VTE4 – Tocopherol O-methyltransferase, chloroplastic, Arabidopsis thaliana

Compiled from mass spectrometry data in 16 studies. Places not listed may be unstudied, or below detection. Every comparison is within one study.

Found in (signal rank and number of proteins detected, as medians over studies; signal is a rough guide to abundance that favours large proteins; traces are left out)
- rosette  rank 1900 of 4600 (2 studies, 1500 to 2200)
- leaf  rank 1800 of 3500 (2 studies, 1600 to 2000)
- seedling  rank 2400 of 5000 (5 studies, 1600 to 4400)
- whole plant  rank 4300 of 7500 (2 studies, 3000 to 5500)

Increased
- seeds of Arabidopsis thaliana Col-0; 48 h vs 26 h after imbibition: 3.5-fold (n=3)
- seeds of Arabidopsis thaliana accession Col-0; imbibed (48 h) vs after-ripened seeds, monosomal fraction: 25-fold (n=3)
- seedlings of Arabidopsis thaliana Col-0; 150 mM NaCl for 2 days vs untreated, in Col-0: 2-fold (n=3)
- 8-day-old dark-grown seedlings of Arabidopsis thaliana; lon1-1 mutant vs wild type Col-0: 1.7-fold (n=3)
- Arabidopsis thaliana cell suspension cultures; light-grown vs dark-grown: 2.6-fold (n=4)
- Arabidopsis thaliana plants; nitrogen starvation vs control with nitrogen, in atg7 knockout: 4.2-fold (n=4)
- Arabidopsis thaliana plants; nitrogen starvation vs control with nitrogen, in atg8 nine-gene mutant: 3.3-fold (n=4)

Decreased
- seeds of Arabidopsis thaliana Col-0; 72 h vs 48 h after imbibition: 6.9-fold (n=3)
- seeds of Arabidopsis thaliana accession Cvi-0 vs seeds of Arabidopsis thaliana accession Col-0; Cvi-0 vs Col-0, imbibed seeds, monosomal fraction: 9.1-fold (n=3)
- seeds of Arabidopsis thaliana accession Cvi-0 vs seeds of Arabidopsis thaliana accession Col-0; Cvi-0 vs Col-0, imbibed seeds, polysomal fraction: 8.2-fold (n=3)
- whole seedlings of Arabidopsis thaliana Col-0 grown 3 days in the dark; 24 h white light vs 0 h (etiolated): 1.8-fold (n=3)
- whole seedlings of Arabidopsis thaliana Col-0 grown 3 days in the dark; 48 h white light vs 0 h (etiolated): 2.4-fold (n=3)
- whole seedlings of Arabidopsis thaliana Col-0 grown 3 days in the dark; 72 h white light vs 0 h (etiolated): 2.2-fold (n=3)
- whole seedlings of Arabidopsis thaliana Col-0 grown 3 days in the dark; 96 h white light vs 0 h (etiolated): 2.2-fold (n=3)